Title: Newly formed somites versus anterior presomitic mesoderm in entrained E10.5 mouse tails, timepoint 2

Mouse embryo tails from E10.5 were cultured under microfluidic control and entrained with periodic DAPT pulses; DAPT blocks gamma-secretase and therefore Notch signalling, and the pulses align the segmentation clock between samples. Tails were then dissected into anterior presomitic mesoderm and the youngest somites, taken at the second of four timepoints in one oscillation cycle.

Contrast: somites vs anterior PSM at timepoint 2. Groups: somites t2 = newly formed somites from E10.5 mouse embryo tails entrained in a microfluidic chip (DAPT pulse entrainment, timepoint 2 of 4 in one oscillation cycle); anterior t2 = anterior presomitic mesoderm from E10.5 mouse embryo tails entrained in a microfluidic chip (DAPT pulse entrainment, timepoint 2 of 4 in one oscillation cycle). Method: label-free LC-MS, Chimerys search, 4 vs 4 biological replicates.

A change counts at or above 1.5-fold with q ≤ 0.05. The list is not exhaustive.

Of 7611 proteins tested, 26 were higher and 34 lower in “somites t2” than in “anterior t2”.

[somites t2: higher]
Gene name,Protein,Factor
Six1,Putative uncharacterized protein,6.2×
Ssc5d,Soluble scavenger receptor cysteine-rich domain-containing protein SSC5D,5.9×
Cd36,Putative uncharacterized protein,5.6×
Epha7,Ephrin type-A receptor 7,5×
Twist1,Twist-related protein 1,3.9×
Met,Hepatocyte growth factor receptor,3.3×
Alx4,Homeobox protein aristaless-like 4,3.2×
Nr2f2,COUP transcription factor 2,3.1×
Ebf2,Transcription factor COE2,2.6×
Nrp1,Neuropilin-1,2.6×
Gas1,Growth arrest-specific protein 1,2.5×
Col26a1,Collagen alpha-1(XXVI) chain,2.5×
Tppp3,Tubulin polymerization-promoting protein family member 3,2.3×
Fat4,Protocadherin Fat 4,2.3×
Tgfb2,Transforming growth factor beta-2,2.2×
Colec12,Collectin-12,2.2×
Pcolce,Procollagen C-endopeptidase enhancer 1,2.2×
Meis1,Homeobox protein Meis1,1.9×
Dna2,DNA replication ATP-dependent helicase/nuclease DNA2,1.9×
Fbn2,Fibrillin-2,1.9×
Cthrc1,Collagen triple helix repeat containing 1,1.9×
Aldh1a2,Retinal dehydrogenase 2,1.8×
Cdkn1c,Cyclin-dependent kinase inhibitor 1C,1.7×
Plch1,Phosphoinositide phospholipase C,1.7×
Plod2,"Procollagen-lysine,2-oxoglutarate 5-dioxygenase 2",1.6×
Mrc2,C-type mannose receptor 2,1.6×

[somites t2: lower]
Symbol,Protein,Factor
Wnt3a,Protein Wnt-3a,11×
Dll1,Delta-like protein 1,8.2×
Tbx6,T-box transcription factor TBX6,7.8×
Dll3,Delta-like protein 3,6.3×
Pcdh8,Protocadherin-8,5.1×
Cdx2,Homeobox protein CDX-2,4.5×
Spry4,Protein sprouty homolog 4,3.2×
Rspo3,R-spondin-3,3×
Pcdh19,Protocadherin-19,2.9×
Foxb1,Forkhead box protein B1,2.7×
Spock2,Testican-2,2.5×
Lrrc58,Leucine-rich repeat-containing protein 58,2.4×
Lmo2,Rhombotin-2,2.4×
Wnt5a,Protein Wnt-5a,2.3×
Lamc2,Laminin subunit gamma-2,2.2×
Cachd1,VWFA and cache domain-containing protein 1,2.1×
Greb1,Protein GREB1,2×
Lef1,Lef1 protein,2×
Ca2,Carbonic anhydrase 2,1.9×
Notch1,Neurogenic locus notch homolog protein 1,1.7×
Sparcl1,SPARC-like protein 1,1.7×
Pla2g7,Platelet-activating factor acetylhydrolase,1.7×
Epha4,Ephrin type-A receptor 4,1.7×
Mt1,Metallothionein-1,1.7×
Adgra3,Adhesion G protein-coupled receptor A3,1.7×
Irs1,Insulin receptor substrate 1,1.7×
Bpgm,Bisphosphoglycerate mutase,1.6×
Itga5,Integrin alpha-5,1.6×
Fat1,FAT atypical cadherin 1,1.6×
Gja1,Gap junction alpha-1 protein,1.6×
Mical1,[F-actin]-monooxygenase MICAL1,1.6×
AW551984,Expressed sequence AW551984,1.6×
Atp1b1,Sodium/potassium-transporting ATPase subunit beta-1,1.6×
Frzb,Secreted frizzled-related protein 3,1.5×

The anterior PSM side is marked by classic segmentation regulators: Tbx6, Dll1, Dll3, Pcdh8, Cdx2, Wnt3a and the Wnt agonist Rspo3. Somites carry more Six1, Alx4, Twist1, Meis1, Met and Aldh1a2. Aldh1a2 makes retinoic acid, which opposes FGF and Wnt signalling in the anterior PSM and somites.